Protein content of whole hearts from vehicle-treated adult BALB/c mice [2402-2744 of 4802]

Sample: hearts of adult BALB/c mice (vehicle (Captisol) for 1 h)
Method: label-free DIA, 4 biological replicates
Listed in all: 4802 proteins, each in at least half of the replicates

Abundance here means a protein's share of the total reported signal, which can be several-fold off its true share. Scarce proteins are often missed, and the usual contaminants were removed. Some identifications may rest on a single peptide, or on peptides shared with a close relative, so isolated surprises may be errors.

Brd3, Bromodomain-containing protein 3 | 16 ppm
Cab39, Calcium-binding protein 39 | 16 ppm
Mrps34, Small ribosomal subunit protein mS34 | 15 ppm
Rnpep, Aminopeptidase B | 15 ppm
Ablim3, Actin-binding LIM protein 3 | 15 ppm
Sh3gl1, Endophilin-A2 | 15 ppm
Tstd3, Thiosulfate sulfurtransferase/rhodanese-like domain-containing protein 3 | 15 ppm
S100a13, Protein S100-A13 | 15 ppm
Dcps, m7GpppX diphosphatase | 15 ppm
Mob4, MOB-like protein phocein | 15 ppm
Palmd, Palmdelphin | 15 ppm
Rab3a, Ras-related protein Rab-3A | 15 ppm
Zmpste24, CAAX prenyl protease 1 homolog | 15 ppm
Hdgf, Hepatoma-derived growth factor | 15 ppm
Lpcat3, Lysophospholipid acyltransferase 5 | 15 ppm
Ap2a1, AP-2 complex subunit alpha-1 | 15 ppm
Elac2, Zinc phosphodiesterase ELAC protein 2 | 15 ppm
Man2a2, Alpha-mannosidase 2x | 15 ppm
C2cd2l, Phospholipid transfer protein C2CD2L | 15 ppm
Cpq, Carboxypeptidase Q | 15 ppm
Cdc42ep1, Cdc42 effector protein 1 | 15 ppm
Arl8b, ADP-ribosylation factor-like protein 8B | 15 ppm
Rnf214, RING finger protein 214 | 15 ppm
Mrpl3, Large ribosomal subunit protein uL3m | 15 ppm
M6pr, Cation-dependent mannose-6-phosphate receptor | 15 ppm
Hacd2, Very-long-chain (3R)-3-hydroxyacyl-CoA dehydratase 2 | 15 ppm
Derl1, Derlin-1 | 15 ppm
Ssu72, RNA polymerase II subunit A C-terminal domain phosphatase SSU72 | 15 ppm
Ubtf, Nucleolar transcription factor 1 | 15 ppm
Card19, Caspase recruitment domain-containing protein 19 | 15 ppm
Bub3, Mitotic checkpoint protein BUB3 | 15 ppm
Larp4b, La-related protein 4B | 15 ppm
Cisd2, CDGSH iron-sulfur domain-containing protein 2 | 15 ppm
Ube2o, (E3-independent) E2 ubiquitin-conjugating enzyme UBE2O | 15 ppm
Fbxo40, F-box only protein 40 | 15 ppm
Klc2, Kinesin light chain | 15 ppm
Arhgap1, Rho GTPase-activating protein 1 | 15 ppm
Prkaa2, 5'-AMP-activated protein kinase catalytic subunit alpha-2 | 15 ppm
Prune1, Exopolyphosphatase PRUNE1 | 15 ppm
Esam, Endothelial cell-selective adhesion molecule | 15 ppm
Erap1, Endoplasmic reticulum aminopeptidase 1 | 15 ppm
Eif3k, Eukaryotic translation initiation factor 3 subunit K | 15 ppm
Ric8a, Chaperone Ric-8A | 15 ppm
Mrpl14, Large ribosomal subunit protein uL14m | 15 ppm
Rida, 2-iminobutanoate/2-iminopropanoate deaminase | 15 ppm
Mtfr1l, Mitochondrial fission regulator 1-like | 15 ppm
Rad23a, UV excision repair protein RAD23 homolog A | 15 ppm
Phospho1, Phosphoethanolamine/phosphocholine phosphatase | 15 ppm
Ddx50, ATP-dependent RNA helicase DDX50 | 15 ppm
Q8C2B1, Uncharacterized protein | 15 ppm
Smim12, Small integral membrane protein 12 | 15 ppm
Pfdn5, Prefoldin subunit 5 | 15 ppm
F11r, Junctional adhesion molecule A | 15 ppm
Sec13, Protein SEC13 homolog | 15 ppm
Serac1, Protein SERAC1 | 15 ppm
Mesd, LRP chaperone MESD | 15 ppm
Dpp8, Dipeptidyl peptidase 8 | 15 ppm
Hgs, Hepatocyte growth factor-regulated tyrosine kinase substrate | 15 ppm
Erbin, Erbin | 15 ppm
Sncg, Gamma-synuclein | 15 ppm
Rragc, Ras-related GTP-binding protein C | 15 ppm
Pcnt, Pericentrin (kendrin) | 15 ppm
Scamp4, Secretory carrier-associated membrane protein 4 | 15 ppm
Lsmem1, Leucine-rich single-pass membrane protein 1 | 15 ppm
Npc2, NPC intracellular cholesterol transporter 2 | 15 ppm
Sypl1, MARVEL domain-containing protein | 15 ppm
Ddx6, Probable ATP-dependent RNA helicase DDX6 | 15 ppm
Gtdc1, tRNA-queuosine alpha-mannosyltransferase | 15 ppm
Ostf1, Osteoclast-stimulating factor 1 | 15 ppm
Lasp1, LIM and SH3 domain protein 1 | 15 ppm
Pkig, cAMP-dependent protein kinase inhibitor gamma | 15 ppm
Chmp1b1, Charged multivesicular body protein 1B1 | 15 ppm
Carm1, Histone-arginine methyltransferase CARM1 | 15 ppm
Nsun2, RNA cytosine C(5)-methyltransferase NSUN2 | 15 ppm
Tmem201, Transmembrane protein 201 | 15 ppm
L3hypdh, Trans-L-3-hydroxyproline dehydratase | 15 ppm
Ctsa, Lysosomal protective protein | 15 ppm
Nr4a2, Nuclear receptor subfamily 4 group A member 2 | 15 ppm
Septin4, Septin 4 | 15 ppm
Mark2, Serine/threonine-protein kinase MARK2 | 15 ppm
Aars2, Alanine--tRNA ligase, mitochondrial | 15 ppm
Txnl1, Thioredoxin-like protein 1 | 15 ppm
Gmfb, Glia maturation factor beta | 15 ppm
Thy1, Thy-1 membrane glycoprotein | 15 ppm
Rap1gds1, Rap1 GTPase-GDP dissociation stimulator 1 | 15 ppm
Map1a, Microtubule-associated protein 1A | 15 ppm
Ctsh, Pro-cathepsin H | 15 ppm
Septin8, Septin-8 | 15 ppm
Atp6v0d1, V-type proton ATPase subunit d 1 | 15 ppm
Hyi, Putative hydroxypyruvate isomerase | 14 ppm
Fn3krp, Ketosamine-3-kinase | 14 ppm
Mrps2, Small ribosomal subunit protein uS2m | 14 ppm
Oga, Protein O-GlcNAcase | 14 ppm
Serpina6, Corticosteroid-binding globulin | 14 ppm
Armc10, Armadillo repeat-containing protein 10 | 14 ppm
Lamtor1, Ragulator complex protein LAMTOR1 | 14 ppm
Tmem14c, Transmembrane protein 14C | 14 ppm
Dnajb11, DnaJ homolog subfamily B member 11 | 14 ppm
Psmb8, Proteasome subunit beta type-8 | 14 ppm
Slc41a3, Solute carrier family 41 member 3 | 14 ppm
Arl1, ADP-ribosylation factor-like protein 1 | 14 ppm
Kank3, KN motif and ankyrin repeat domain-containing protein 3 | 14 ppm
Pnpo, Pyridoxine-5'-phosphate oxidase | 14 ppm
Mrpl13, Large ribosomal subunit protein uL13m | 14 ppm
Arfgef2, Brefeldin A-inhibited guanine nucleotide-exchange protein 2 | 14 ppm
Hars2, Histidine--tRNA ligase, mitochondrial | 14 ppm
Safb, Scaffold attachment factor B1 | 14 ppm
Vps18, Vacuolar protein sorting-associated protein 18 homolog | 14 ppm
Gpaa1, GPI-anchor transamidase component GPAA1 | 14 ppm
Ubl4a, Ubiquitin-like protein 4A | 14 ppm
Dtnbp1, Dysbindin | 14 ppm
Mapre3, Microtubule-associated protein RP/EB family member 3 | 14 ppm
Cdc23, Cell division cycle protein 23 homolog | 14 ppm
Set, Protein SET | 14 ppm
Mrpl17, Large ribosomal subunit protein bL17m | 14 ppm
Wnk1, Serine/threonine-protein kinase WNK1 | 14 ppm
Mrpl34, Large ribosomal subunit protein bL34m | 14 ppm
Lsm8, U6 snRNA-associated Sm-like protein LSm8 | 14 ppm
Camsap1, Calmodulin-regulated spectrin-associated protein 1 | 14 ppm
Ifi204, Interferon-activable protein 204 | 14 ppm
Pitpnb, Phosphatidylinositol transfer protein beta isoform | 14 ppm
Csrp2, Cysteine and glycine-rich protein 2 | 14 ppm
Coro1c, Coronin-1C | 14 ppm
Lactb2, Endoribonuclease LACTB2 | 14 ppm
U2af2, Splicing factor U2AF 65 kDa subunit | 14 ppm
Serpinf1, Pigment epithelium-derived factor | 14 ppm
Cul7, Cullin-7 | 14 ppm
Eif2b4, Translation initiation factor eIF2B subunit delta | 14 ppm
Nop2, 28S rRNA (cytosine-C(5))-methyltransferase | 14 ppm
Ubl5, Ubiquitin-like protein 5 | 14 ppm
Dctn5, Dynactin subunit 5 | 14 ppm
Ddah1, N(G),N(G)-dimethylarginine dimethylaminohydrolase 1 | 14 ppm
Pdcd11, Protein RRP5 homolog | 14 ppm
Nf1, Neurofibromin | 14 ppm
Hsd17b11, Estradiol 17-beta-dehydrogenase 11 | 14 ppm
Ttc28, Tetratricopeptide repeat protein 28 | 14 ppm
Metap2, Methionine aminopeptidase 2 | 14 ppm
Map2k4, Dual specificity mitogen-activated protein kinase kinase 4 | 14 ppm
Hic1, Hypermethylated in cancer 1 protein | 14 ppm
Smc3, Structural maintenance of chromosomes protein 3 | 14 ppm
Plin2, Perilipin-2 | 14 ppm
Efhd2, EF hand domain containing 2 | 14 ppm
Hpcal1, Hippocalcin-like protein 1 | 14 ppm
Mcat, Malonyl-CoA-acyl carrier protein transacylase, mitochondrial | 14 ppm
Nup93, Nuclear pore complex protein Nup93 | 14 ppm
Cmc1, COX assembly mitochondrial protein homolog | 14 ppm
Rtn3, Reticulon-3 | 14 ppm
Ankrd17, Ankyrin repeat domain-containing protein 17 | 14 ppm
Osbpl9, Oxysterol-binding protein-related protein 9 | 14 ppm
Dnajc28, DnaJ homolog subfamily C member 28 | 14 ppm
Memo1, Protein MEMO1 | 14 ppm
Efr3a, Protein EFR3 homolog A | 14 ppm
Hmgb2, High mobility group protein B2 | 14 ppm
Pam, Peptidyl-glycine alpha-amidating monooxygenase | 14 ppm
Colgalt1, Procollagen galactosyltransferase 1 | 14 ppm
Chmp2a, Charged multivesicular body protein 2a | 14 ppm
Vps4a, Vacuolar protein sorting-associated protein 4A | 14 ppm
Carnmt1, Carnosine N-methyltransferase | 14 ppm
Fam114a2, Protein FAM114A2 | 14 ppm
Prodh, Proline dehydrogenase 1, mitochondrial | 14 ppm
Ptprk, Receptor-type tyrosine-protein phosphatase kappa | 14 ppm
Kif1c, MKIAA0706 protein | 14 ppm
Slc9a6, Sodium/hydrogen exchanger 6 | 14 ppm
Ube3b, Ubiquitin-protein ligase E3B | 14 ppm
Cav2, Caveolin-2 | 14 ppm
Thop1, Thimet oligopeptidase | 14 ppm
Stxbp3, Syntaxin-binding protein 3 | 14 ppm
Cep85, Centrosomal protein of 85 kDa | 14 ppm
Elmo1, Engulfment and cell motility protein 1 | 14 ppm
Ube2z, Ubiquitin-conjugating enzyme E2 Z | 14 ppm
Abr, Active breakpoint cluster region-related protein | 14 ppm
Mark3, MAP/microtubule affinity-regulating kinase 3 | 14 ppm
Htatip2, Protein HTATIP2 | 14 ppm
Cul4a, Cullin-4A | 14 ppm
Mrps10, Small ribosomal subunit protein uS10m | 14 ppm
Lancl1, Glutathione S-transferase LANCL1 | 13 ppm
Lrrc10, Leucine-rich repeat-containing protein 10 | 13 ppm
Sbds, Ribosome maturation protein SBDS | 13 ppm
Eif3i, Eukaryotic translation initiation factor 3 subunit I | 13 ppm
Col5a3, Adipocyte-specific protein 6 | 13 ppm
Uso1, General vesicular transport factor p115 | 13 ppm
Ncam1, Neural cell adhesion molecule 1 | 13 ppm
Prnp, Major prion protein | 13 ppm
Pck2, Phosphoenolpyruvate carboxykinase [GTP], mitochondrial | 13 ppm
Nudt5, ADP-sugar pyrophosphatase | 13 ppm
Spg7, Mitochondrial inner membrane m-AAA protease component paraplegin | 13 ppm
Mob1b, MOB kinase activator 1B | 13 ppm
Slc12a2, Solute carrier family 12 member 2 | 13 ppm
Larp1, La-related protein 1 | 13 ppm
Ndrg1, Protein NDRG1 | 13 ppm
Gga1, ADP-ribosylation factor-binding protein GGA1 | 13 ppm
Ssr4, Translocon-associated protein subunit delta | 13 ppm
Mat2b, Methionine adenosyltransferase 2 subunit beta | 13 ppm
Flot2, Flotillin-2 | 13 ppm
Cyrib, CYFIP-related Rac1 interactor B | 13 ppm
Srp54, Signal recognition particle subunit SRP54 | 13 ppm
Ensa, Alpha-endosulfine | 13 ppm
Gapvd1, GTPase-activating protein and VPS9 domain-containing protein 1 | 13 ppm
Czib, CXXC motif containing zinc binding protein | 13 ppm
Rraga, Ras-related GTP-binding protein A | 13 ppm
Celf2, CUGBP, Elav-like family member 2 | 13 ppm
Kpna1, Importin subunit alpha-5 | 13 ppm
Kctd12, BTB/POZ domain-containing protein KCTD12 | 13 ppm
Gng12, Guanine nucleotide-binding protein G(I)/G(S)/G(O) subunit gamma-12 | 13 ppm
Mrps25, Small ribosomal subunit protein mS25 | 13 ppm
Rdh13, Retinol dehydrogenase 13 | 13 ppm
Cotl1, Coactosin-like protein | 13 ppm
Top1, DNA topoisomerase 1 | 13 ppm
Micu3, Calcium uptake protein 3, mitochondrial | 13 ppm
Lemd2, LEM domain-containing protein 2 | 13 ppm
Hnrnpdl, Heterogeneous nuclear ribonucleoprotein D-like | 13 ppm
Usp47, Ubiquitin carboxyl-terminal hydrolase 47 | 13 ppm
Chchd4, Mitochondrial intermembrane space import and assembly protein 40 | 13 ppm
Cops7a, COP9 signalosome complex subunit 7a | 13 ppm
Cog1, Conserved oligomeric Golgi complex subunit 1 | 13 ppm
Rbp1, Retinol-binding protein 1 | 13 ppm
Mtus1, Microtubule-associated tumor suppressor 1 homolog | 13 ppm
Obsl1, Obscurin-like protein 1 | 13 ppm
Rab11b, Ras-related protein Rab-11B | 13 ppm
Rab5c, Ras-related protein Rab-5C | 13 ppm
Map1lc3b, Microtubule-associated protein 1 light chain 3 beta | 13 ppm
Ctps1, CTP synthase 1 | 13 ppm
Ruvbl1, RuvB-like 1 | 13 ppm
Septin11, Septin-11 | 13 ppm
Pip4p2, Type 2 phosphatidylinositol 4,5-bisphosphate 4-phosphatase | 13 ppm
Arf6, ADP-ribosylation factor 6 | 13 ppm
Maea, E3 ubiquitin-protein transferase MAEA | 13 ppm
Naa16, N-alpha-acetyltransferase 16, NatA auxiliary subunit | 13 ppm
Itsn1, Intersectin-1 | 13 ppm
Shroom2, Protein Shroom2 | 13 ppm
Mpdz, Multiple PDZ domain protein | 13 ppm
Ebf3, Transcription factor COE3 | 13 ppm
Nenf, Neudesin | 13 ppm
Cdk5, Cyclin-dependent kinase 5 | 13 ppm
Strip2, Striatin-interacting proteins 2 | 13 ppm
Ykt6, Synaptobrevin homolog YKT6 | 13 ppm
Bag6, Large proline-rich protein BAG6 | 13 ppm
Cdc34, Ubiquitin-conjugating enzyme E2 R1 | 13 ppm
Ppp3r1, Calcineurin subunit B type 1 | 13 ppm
Rbm39, RNA-binding protein 39 | 13 ppm
Vps39, Vam6/Vps39-like protein | 13 ppm
Scly, Selenocysteine lyase | 13 ppm
Eif2s2, Eukaryotic translation initiation factor 2 subunit 2 | 13 ppm
Pabpn1, Polyadenylate-binding protein 2 | 13 ppm
Cbx3, Chromobox protein homolog 3 | 13 ppm
Dnajc30, DnaJ homolog subfamily C member 30, mitochondrial | 13 ppm
Prpsap2, Phosphoribosyl pyrophosphate synthase-associated protein 2 | 13 ppm
Rbm12, RNA-binding protein 12 | 13 ppm
Trabd, TraB domain-containing protein | 13 ppm
Gsta3, Glutathione S-transferase A3 | 12 ppm
Pdcd6, Programmed cell death protein 6 | 12 ppm
Gbp6, Guanylate-binding protein 6 | 12 ppm
Mrpl38, Large ribosomal subunit protein mL38 | 12 ppm
Casp6, Caspase-6 | 12 ppm
Krt18, Keratin, type I cytoskeletal 18 | 12 ppm
Tra2b, Transformer-2 protein homolog beta | 12 ppm
Pkn1, Serine/threonine-protein kinase N1 | 12 ppm
Gcat, 2-amino-3-ketobutyrate coenzyme A ligase, mitochondrial | 12 ppm
Ndufaf1, Complex I intermediate-associated protein 30, mitochondrial | 12 ppm
Trappc3, Trafficking protein particle complex subunit 3 | 12 ppm
Cd47, Leukocyte surface antigen CD47 | 12 ppm
Ago3, Protein argonaute-3 | 12 ppm
Eps15l1, Epidermal growth factor receptor substrate 15-like 1 | 12 ppm
Dctn4, Dynactin subunit 4 | 12 ppm
Rapgef2, Rap guanine nucleotide exchange factor 2 | 12 ppm
Mtus2, Microtubule-associated tumor suppressor candidate 2 homolog | 12 ppm
Slc2a3, Solute carrier family 2, facilitated glucose transporter member 3 | 12 ppm
Trak1, Trak1 protein | 12 ppm
Gnaq, Guanine nucleotide-binding protein G(q) subunit alpha | 12 ppm
Scamp3, Secretory carrier-associated membrane protein 3 | 12 ppm
Ubxn2a, UBX domain-containing protein 2A | 12 ppm
Gstt1, Glutathione S-transferase theta-1 | 12 ppm
Vbp1, Prefoldin subunit 3 | 12 ppm
Alkbh7, Alpha-ketoglutarate-dependent dioxygenase alkB homolog 7, mitochondrial | 12 ppm
Timm10b, Mitochondrial import inner membrane translocase subunit Tim10 B | 12 ppm
Phkb, Phosphorylase b kinase regulatory subunit beta | 12 ppm
Adgrl2, Adhesion G protein-coupled receptor L2 | 12 ppm
Snx1, Sorting nexin-1 | 12 ppm
Uqcc1, Ubiquinol-cytochrome c reductase complex assembly factor 1 | 12 ppm
Mrpl18, Large ribosomal subunit protein uL18m | 12 ppm
Tfb2m, Dimethyladenosine transferase 2, mitochondrial | 12 ppm
Rtf1, RNA polymerase-associated protein RTF1 homolog | 12 ppm
Wdr41, WD repeat-containing protein 41 | 12 ppm
Raly, RNA-binding protein Raly | 12 ppm
Arpp19, cAMP-regulated phosphoprotein 19 | 12 ppm
Plekho2, Pleckstrin homology domain-containing family O member 2 | 12 ppm
Plin5, Perilipin-5 | 12 ppm
Ubqln4, Ubiquilin-4 | 12 ppm
Alox12, Polyunsaturated fatty acid lipoxygenase ALOX12 | 12 ppm
Celf1, CUGBP Elav-like family member 1 | 12 ppm
Naalad2, N-acetylated-alpha-linked acidic dipeptidase 2 | 12 ppm
Diaph2, Protein diaphanous homolog 2 | 12 ppm
Tp53bp1, TP53-binding protein 1 | 12 ppm
Fgf13, Fibroblast growth factor 13 | 12 ppm
Comtd1, Catechol O-methyltransferase domain-containing protein 1 | 12 ppm
Itm2b, Integral membrane protein 2B | 12 ppm
Pepd, Xaa-Pro dipeptidase | 12 ppm
Srpra, Signal recognition particle receptor subunit alpha | 12 ppm
Lrba, Lipopolysaccharide-responsive and beige-like anchor protein | 12 ppm
Hspbp1, Hsp70-binding protein 1 | 12 ppm
Cct2, T-complex protein 1 subunit beta | 12 ppm
Lmf1, Lipase maturation factor 1 | 12 ppm
Arpc1b, Actin-related protein 2/3 complex subunit 1B | 12 ppm
Slc29a1, Equilibrative nucleoside transporter 1 | 12 ppm
Hbq1b, Globin domain-containing protein | 12 ppm
Mrpl22, Large ribosomal subunit protein uL22m | 12 ppm
Sh3glb2, Endophilin-B2 | 12 ppm
Acbd3, Golgi resident protein GCP60 | 12 ppm
Mrpl40, Large ribosomal subunit protein mL40 | 12 ppm
Arf5, ADP-ribosylation factor 5 | 12 ppm
Gaa, Lysosomal alpha-glucosidase | 12 ppm
Eri3, ERI1 exoribonuclease 3 | 12 ppm
Ppox, Protoporphyrinogen oxidase | 12 ppm
Sirt4, NAD-dependent protein lipoamidase sirtuin-4, mitochondrial | 12 ppm
Aip, AH receptor-interacting protein | 12 ppm
Cdh5, Cadherin-5 | 12 ppm
Cdk5rap1, Mitochondrial tRNA methylthiotransferase CDK5RAP1 | 12 ppm
Ambp, Protein AMBP | 12 ppm
Abcc4, Multidrug resistance-associated protein 4 | 12 ppm
Dtd1, D-aminoacyl-tRNA deacylase 1 | 12 ppm
Rrm1, Ribonucleoside-diphosphate reductase large subunit | 12 ppm
Cdipt, CDP-diacylglycerol--inositol 3-phosphatidyltransferase | 12 ppm
Nudt19, Acyl-coenzyme A diphosphatase NUDT19 | 12 ppm
Smpd1, Sphingomyelin phosphodiesterase | 12 ppm
Pgm3, Phosphoacetylglucosamine mutase | 12 ppm
Serpinf2, Alpha-2-antiplasmin | 12 ppm
Atp2b4, Plasma membrane calcium-transporting ATPase 4 | 12 ppm
Rrad, GTP-binding protein RAD | 12 ppm
Cavin3, Caveolae-associated protein 3 | 12 ppm
Coq10b, Coenzyme Q-binding protein COQ10 homolog B, mitochondrial | 12 ppm
Entpd5, Ectonucleoside triphosphate diphosphohydrolase 5 | 12 ppm
Ubfd1, Ubiquitin domain-containing protein UBFD1 | 12 ppm
Vps16, Vacuolar protein sorting-associated protein 16 homolog | 12 ppm
Thoc2, THO complex subunit 2 | 12 ppm
Galm, Galactose mutarotase | 12 ppm
Timm17a, Mitochondrial import inner membrane translocase subunit Tim17-A | 11 ppm
Agpat2, 1-acyl-sn-glycerol-3-phosphate acyltransferase beta | 11 ppm
Abi3bp, ABI family member 3 binding protein | 11 ppm
Vps13a, Intermembrane lipid transfer protein VPS13A | 11 ppm
Dohh, Deoxyhypusine hydroxylase | 11 ppm
A0A068EVR8, Env | 11 ppm
Csde1, Cold shock domain-containing protein E1 | 11 ppm
Chchd2, Coiled-coil-helix-coiled-coil-helix domain-containing protein 2 | 11 ppm